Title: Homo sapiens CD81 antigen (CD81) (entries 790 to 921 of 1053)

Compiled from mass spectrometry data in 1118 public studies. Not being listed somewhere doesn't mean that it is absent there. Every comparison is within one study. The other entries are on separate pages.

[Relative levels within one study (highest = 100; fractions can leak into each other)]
foreskin fibroblasts 100, embryonic stem cells 57, embryoid bodies 54
SEM cells cell surface 100, BV-173 cells cell surface 26, SUP-B15 cells cell surface 17
adipose-derived mesenchymal stromal cells extracellular vesicles 100, dermal fibroblasts extracellular vesicles 88, dermal fibroblasts culture medium 3
HL-60 cells 100, SKM-1 cells 80, ML-2 cells 59, OCI-AML5 cells 58, down to MOLM-13 cells 13
SH-4 cells 100, RPMI-7951 cells 99, SK-MEL-3 cells 68, SK-MEL-1 cells 53, down to A375 cells 11
COG-LL-394h cells 100, MHH-CALL-2 cells 83, MN-60 cells 77, SEM cells 69, down to KARPAS-45 cells 17
COR-L24 cells 100, KYSE-270 cells 56, SU.86.86 cells 38
foreskin fibroblasts 100, 2102Ep cells 10, embryonic stem cells 4
HUVEC 100, iPSC-derived endothelial cells 48, induced pluripotent stem cells 18
fractions of trophectoderm stem cells: extracellular vesicles 100, whole 5, nanovesicles 5
SK-N-AS cells 100, Jurkat cells 88, HEK293T cells 76, CAL-33 cells 45
RPE1 cells 100, U2OS cells 63, HEK293T cells 55, HCT116 cells 37
SNU-387 cells 100, SNU-182 cells 45, HuH-6 cells 38, HLF cells 22, down to PLC/PRF/5 cells 12
BLM cells 100, NCI-H1975 cells 90, A431 cells 64, SK-MEL-147 cells 51, down to NCI-H2030 cells 17
H929 cells extracellular vesicles 100, U266 cells extracellular vesicles 1
cancer-associated fibroblasts culture medium 100, colorectal cancer cell lines culture medium 49, lung cancer cell lines culture medium 48, pancreatic cancer cell lines culture medium 35
SW1990 cells 100, PANC-1 cells 66, MIA PaCa-2 cells 48, AsPC-1 cells 15
SNU-387 cells 100, SNU-182 cells 45, PH5CH-LTm cells 44, Huh-6 cells 39, down to PLC/PRF/5 cells 12
NCI-H1437 cells culture medium 100, NCI-H1975 cells culture medium 88, NCI-H23 cells culture medium 24
GIN31 cells 100, astrocytes 31, GIN8 cells 24, GIN28 cells 15
GIN31 cells membranes 100, astrocytes membranes 49, GIN8 cells membranes 43, GIN28 cells membranes 36
SK-OV-3 cells 100, OVSAHO cells 79, KURAMOCHI cells 71, IGROV1 cells 36, down to NIH:OVCAR-3 cells 16
fractions of DiFi cells: heavy extracellular vesicles 100, extracellular vesicles 19, non-vesicular fraction 5
NOMO-1 cells 100, K562 cells 32, MOLM-16 cells 25
fractions of MDA-MB-231 cells: small extracellular vesicles 100, large extracellular vesicles 39, motile vesicles 24, blebbisomes 21

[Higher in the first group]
human 1BR3-hTERT immortalized fibroblasts; 6 Gy irradiation (48 h) vs untreated, in PBRM1 knockout cells: 1.8-fold (n=2)
human A375 melanoma cells; gemcitabine (20 nM, 24 h) vs untreated: 1.7-fold (n=3)
human A375 melanoma cells; riboflavin-deficient vs 1 µM riboflavin medium, 96 h: 2-fold (n=5)
human A673 Ewing sarcoma cells with doxycycline-inducible EWSR1-FLI1 shRNA; doxycycline-induced EWSR1-FLI1 knockdown vs untreated: 1.8-fold (n=3)
extracellular vesicles isolated from human amniotic fluid; term vs second trimester gestation: 2.8-fold (n=6)
primary normal human bronchial epithelial cells (NHBE) grown in culture; DZNep vs vehicle, SARS-CoV infected: 1.9-fold (n=6)
human BT-549 breast cancer cells vs human MCF-10A breast epithelial cells; BT-549 triple-negative breast cancer cells vs non-tumorigenic MCF-10A cells: 3.3-fold (n=9)
human Calu-3 lung adenocarcinoma cells; ancestral SARS-CoV-2 (7 days) vs UV-inactivated ancestral virus: 1.3-fold (n=3)
human Calu-3 lung adenocarcinoma cells; ancestral SARS-CoV-2 (7 days) vs not infected: 1.4-fold (n=3)
human Calu-3 lung adenocarcinoma cells; alpha variant SARS-CoV-2 (7 days) vs not infected: 1.4-fold (n=3)
human cerebral organoids derived from stem cells; day 43 vs day 0 of differentiation: 1.6-fold (n=4)
human cerebral organoids derived from stem cells; day 120 vs day 0 of differentiation: 1.8-fold (n=4)
primary human coronary artery endothelial cells cultured for 7 days; 1% O2 vs 20% O2 for 7 days: 2.7-fold (n=5)
10-week cortical organoids differentiated from human induced pluripotent stem cells vs human induced pluripotent stem cells (UCLiOO017-A-1 line); cortical organoids (IDMA medium) vs undifferentiated iPSCs: quantified only in IDMA organoid (n=3)
10-week cortical organoids differentiated from human induced pluripotent stem cells vs human induced pluripotent stem cells (UCLiOO017-A-1 line); cortical organoids (BrainPhys medium) vs undifferentiated iPSCs: quantified only in BrainPhys organoid (n=3)
cultured human cells; STM METTL3 inhibitor vs DMSO: 1.4-fold (n=4)
normal human dermal fibroblasts cultured in vitro; conversion into adipocyte-like cells vs non-converted fibroblasts: 1.9-fold (n=6)
human neural stem cells differentiated in culture for 14 days vs human neural stem cells in culture; 14 days of differentiation (PBS) vs undifferentiated: 2.2-fold (n=3)
human neocortex-derived neuroepithelial stem cell cultures; 60 days of differentiation vs undifferentiated stem cells: 4.9-fold (n=3)
human neocortex-derived neuroepithelial stem cell cultures; 90 days of differentiation vs undifferentiated stem cells: 2.3-fold (n=3)
human neocortex-derived neuroepithelial stem cell cultures; 120 days of differentiation vs undifferentiated stem cells: 3.4-fold (n=2)
normal human epidermal keratinocytes cultured from neonatal foreskin; Q-VD-OPh vs DMSO vehicle: 1.6-fold (n=3)
human EW-1 Ewing sarcoma cells with doxycycline-inducible EWSR1-FLI1 shRNA; doxycycline-induced EWSR1-FLI1 knockdown vs untreated: 1.5-fold (n=3)
human EW-22 Ewing sarcoma cells with doxycycline-inducible EWSR1-FLI1 shRNA; doxycycline-induced EWSR1-FLI1 knockdown vs untreated: 1.6-fold (n=3)
human Hap1 cells; chloroquine vs untreated, both DDI2 knockout: 1.8-fold (n=2)
human HCC827 lung adenocarcinoma cells; gefitinib-resistant HCC827/GR vs parental HCC827: 3.7-fold (n=3)
human HEK293 cells; MRPS27 knockout vs wild type: 1.6-fold (n=4)
human HEK293T cells; cysteine-free medium vs complete medium (24 h): 2-fold (n=4)
lysosomes purified from human HEK293T cells; LYSET knockout vs wild type: 6-fold (n=3)
human HepG2 cells; simvastatin (25 µM, 48 h) vs vehicle control: 3.8-fold (n=3, technical repeats)
human HFFF-TERT fibroblasts; MG132 (from 2 h after infection) vs no MG132, in vaccinia virus infection at 12 h: 1.5-fold (n=3)
human Huh7 hepatoma cells; 10 mM FAC vs untreated: 1.6-fold (n=4)
human IMR-32 neuroblastoma cells stably transduced with shRNA lentivirus; PHLDA1 silencing vs control shRNA: 1.6-fold (n=5)
proliferative early-passage human IMR90 lung fibroblasts; DMAG-17 (3 days) vs untreated: 1.5-fold (n=3)
H9 human embryonic stem cells differentiating into induced neurons by NGN2 induction; day 1 vs day 0 of neuronal differentiation: 1.7-fold (n=2)
H9 human embryonic stem cells differentiating into induced neurons by NGN2 induction; day 2 vs day 0 of neuronal differentiation: 2.9-fold (n=2)
H9 human embryonic stem cells differentiating into induced neurons by NGN2 induction; day 4 vs day 0 of neuronal differentiation: 3-fold (n=2)
H9 human embryonic stem cells differentiating into induced neurons by NGN2 induction; day 6 vs day 0 of neuronal differentiation: 2.7-fold (n=2); this study has 5 more such comparisons
human iPSC-derived NGN2-induced glial-free excitatory neurons (igNeurons) differentiated from iPSCs; 9 days of differentiation vs undifferentiated iPSCs: 5.2-fold (n=3)
human iPSC-derived NGN2-induced glial-free excitatory neurons (igNeurons) differentiated from iPSCs; day 40 neurons vs undifferentiated iPSCs: 6.7-fold (n=3)
human iPSC-derived cells carrying doxycycline-inducible NGN2, cultured feeder-free; day 7 of neuronal induction vs undifferentiated iPSCs: 2-fold (n=3)
human iPSC-derived cells carrying doxycycline-inducible NGN2, cultured feeder-free; day 14 of neuronal induction vs undifferentiated iPSCs: 2.3-fold (n=3)
human iPSC-derived cardiomyocytes; day 60 vs day 5 of maturation, wild type: 2-fold (n=3)
human iPSC-derived cardiomyocytes; day 60 vs day 5 of maturation, cTnC D65A mutant: 4.7-fold (n=3)
human iPSC-derived endothelial cells vs human induced pluripotent stem cells; iPSC-derived endothelial cells (day 21) vs undifferentiated iPSCs: 2.7-fold (n=3)
human induced pluripotent stem cells differentiated into keratinocytes in culture; passage 0 vs day 17 of differentiation: 1.5-fold (n=5)
human KOLF2.1J iPSCs differentiated into neurons in culture; day 3 of neuronal differentiation vs undifferentiated iPSCs: 2.6-fold (n=5)
human KOLF2.1J iPSCs differentiated into neurons in culture; day 7 of neuronal differentiation vs undifferentiated iPSCs: 3.6-fold (n=5)
human KOLF2.1J iPSCs differentiated into neurons in culture; day 10 of neuronal differentiation vs undifferentiated iPSCs: 2.4-fold (n=5)
human KOLF2.1J iPSCs differentiated into neurons in culture; day 14 of neuronal differentiation vs undifferentiated iPSCs: 2.2-fold (n=5); this study has 2 more such comparisons
human NGN3-inducible iPSC-derived neurons (NGN3m line) differentiated in culture; day 3 vs day 0 of doxycycline-induced NGN3 differentiation: 2.3-fold (n=3)
human NGN3-inducible iPSC-derived neurons (NGN3m line) differentiated in culture; day 5 vs day 0 of doxycycline-induced NGN3 differentiation: 5.6-fold (n=3)
human NGN3-inducible iPSC-derived neurons (NGN3m line) differentiated in culture; day 5 vs day 3 of doxycycline-induced NGN3 differentiation: 2.4-fold (n=3)
human Ff-I01 iPSCs differentiated into hepatocyte-like cells in 2D culture; day 4 of differentiation vs day 0 iPSCs: 1.3-fold (n=2)
human Ff-I01 iPSCs differentiated into hepatocyte-like cells in 2D culture; day 7 of differentiation vs day 0 iPSCs: 2.7-fold (n=3)
human Ff-I01 iPSCs differentiated into hepatocyte-like cells in 2D culture; day 9 of differentiation vs day 0 iPSCs: 2-fold (n=3)
human Ff-I01 iPSCs differentiated into hepatocyte-like cells in 2D culture; day 11 of differentiation vs day 0 iPSCs: 2.5-fold (n=3); this study has 2 more such comparisons
lysosomes isolated by Lyso-IP from human K562 CRISPRi cells (total lysosomal extract); ATP6V1E1 knockdown vs non-targeting control: 2.8-fold (n=3)
immortalized human KM155C25 skeletal muscle satellite cells; differentiation day 1 (24 h) vs proliferating myoblasts (day -1): 1.3-fold (n=3)
immortalized human KM155C25 skeletal muscle satellite cells; differentiation day 3 (72 h) vs proliferating myoblasts (day -1): 1.3-fold (n=3)
RIPA-soluble protein fraction of human liver tissue; severe alcohol-related hepatitis vs healthy liver: 2.1-fold (n=11)
membrane proteins from human lung adenocarcinoma cell lines; CL1-5 cell line vs CL1-0 cell line: 2-fold (n=3)
human MDA-MB-231 breast cancer cells; palbociclib (7 days) vs DMSO, in serum-containing medium: 1.9-fold (n=2)
human MDA-MB-231 breast cancer cells; palbociclib (7 days) vs DMSO, serum-free medium for the last 24 h: 1.6-fold (n=3)
serum-free culture medium of human MDA-MB-231 breast cancer cells; palbociclib (7 days) vs DMSO: 1.5-fold (n=3)
human MDA-MB-231 breast cancer cells vs human MCF-10A breast epithelial cells; MDA-MB-231 triple-negative breast cancer cells vs non-tumorigenic MCF-10A cells: 2.6-fold (n=9)
human MO3.13 oligodendroglial cell line; PMA vs untreated: 1.6-fold (n=3)
human NB1 neuroblastoma cells; ALKAL2 with lorlatinib vs ALKAL2 alone, 24 h: 1.5-fold (n=2)
hSYN1::dTomato-positive cells FACS-sorted from telencephalic organoids grown from human H9 dual reporter stem cells; day 120 vs day 40 in hSYN1::dTomato+ neurons: 1.5-fold (n=3)
human OCI-Ly18 diffuse large B cell lymphoma cells; EZH2 inhibitor vs DMSO: 1.6-fold (n=4)
human OCI-Ly18 diffuse large B cell lymphoma cells; DOT1L inhibitor plus EZH2 inhibitor vs DMSO: 1.6-fold (n=4)
human PANC-1 pancreatic cancer cells; PRLX-93936 (500 nM, 10 h) vs DMSO: 1.5-fold (n=3)
human PaTu-8988T pancreatic cancer cells; 5 uM brequinar (24 h) vs DMSO: 2.1-fold (n=3)
human ReNcell neural stem cells differentiated into neurons; day 8 vs day 0 of neuronal induction, 2D culture: 2.3-fold (n=2)
human ReNcell neural stem cells differentiated into neurons; day 18 vs day 0 of neuronal induction, 2D culture: 2.2-fold (n=2)
human ReNcell neural stem cells differentiated into neurons; day 3 vs day 0 of neuronal induction, 3D culture: 2.3-fold (n=2)
human ReNcell neural stem cells differentiated into neurons; day 8 vs day 0 of neuronal induction, 3D culture: 3-fold (n=2)
human ReNcell neural stem cells differentiated into neurons; day 18 vs day 0 of neuronal induction, 3D culture: 2.7-fold (n=2)
human SH-SY5Y neuroblastoma cells; heterozygous USP7 knockout vs wild type, undifferentiated: 2.1-fold (n=3)
human SH-SY5Y neuroblastoma cells; retinoic acid in 10% FBS for 6 days vs undifferentiated: 1.7-fold (n=3)
human SKOV3-IP1 ovarian cancer cells; 500 nM decitabine vs untreated: 1.8-fold (n=3)
intact dorsal forebrain-enriched telencephalic organoids grown from human H9 embryonic stem cells; day 60 vs day 40: 1.4-fold (n=3)
small extracellular vesicles from human triple-negative breast cancer cells; chloroquine vs untreated: 1.6-fold (n=3)
small extracellular vesicles from human triple-negative breast cancer cells; chloroquine vs untreated, both in MAP1LC3B knockout: 1.9-fold (n=2)
human WI-38 fibroblast cells; aging vs control: 2-fold

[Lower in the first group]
human A375 melanoma cells; CR-1-31-B (10 nM, 36 h) vs DMSO: 2.1-fold (n=4)
human A549 cells; influenza A virus infection (18 h) vs mock: 4.4-fold (n=3)
human A549 lung carcinoma cells; PRDX6 knockdown vs control siRNA, both with 4 Gy ionizing radiation: 1.6-fold (n=3)
adrenal gland tissue from children; adrenocortical tumour vs normal adrenal tissue: 5.2-fold (n=32)
brain organoids derived from human induced pluripotent stem cells; prototypic OROV BeAn infection vs mock: 1.9-fold (n=3)
surgically resected breast tissue from patients with triple-negative breast cancer; triple-negative breast tumor vs matched adjacent non-tumor tissue: 3-fold (n=9)
primary normal human bronchial epithelial cells (NHBE) grown in culture; SARS-CoV infection vs mock, both vehicle-treated: 2.5-fold (n=6)
primary normal human bronchial epithelial cells (NHBE) grown in culture; SARS-CoV-2 infection vs mock, both vehicle-treated: 1.9-fold (n=6)
human Calu-3 cells; SARS-CoV-2 infection (24 h) vs mock: 1.4-fold (n=3)
human carotid artery tissue; complicated lesion vs atheromatous plaque: quantified only in Atheroma (n=5)
brain microvessels isolated from post-mortem human cortex; development group (neonates and infants) vs children and adults: 1.8-fold (n=10)
conditioned basal media from primary human coronary artery smooth muscle cells; wild-type anastellin (30 µM, 24 h) vs untreated: 2.5-fold (n=3)
FACS-sorted erythroid cells from in vitro differentiation of human CD34+ hematopoietic stem and progenitor cells; polychromatophilic stage vs late basophilic stage: 1.7-fold (n=4)
microdissected parenchymal regions of pancreas from pancreatic ductal adenocarcinoma patients; neoplastic parenchyma vs histologically healthy acinar parenchyma: 7.2-fold (n=9)
laser-microdissected epithelial cells from human fallopian tube lesions and high-grade serous carcinoma; invasive carcinoma vs FOXJ1-negative epithelium: 2-fold (n=6)
human HAP1 cells; NUP58 hypomorphic mutant clones vs empty vector control, both early passage: 1.4-fold (n=3)
human HCT116 cells with auxin-inducible degron-tagged UPF1; auxin-induced UPF1 depletion (24 h) vs DMSO: 1.6-fold (n=4)
human HEK293 cells; BI03058451 (1 µM, 24 h) vs DMSO: 1.3-fold (n=3)
human HEK293 cells; cycloheximide (100 µg/ml, 24 h) vs DMSO: 1.3-fold (n=3)
human HEK293 cells; CC-885 (1 µM, 24 h) vs DMSO: 1.3-fold (n=3)
human HEK293 cells; SDHA knockout vs control: 1.7-fold (n=3)
human HEK293T cells; chronic heat stress 39 °C for 4 days vs 37 °C, Hsp90α knockout: 1.9-fold (n=3)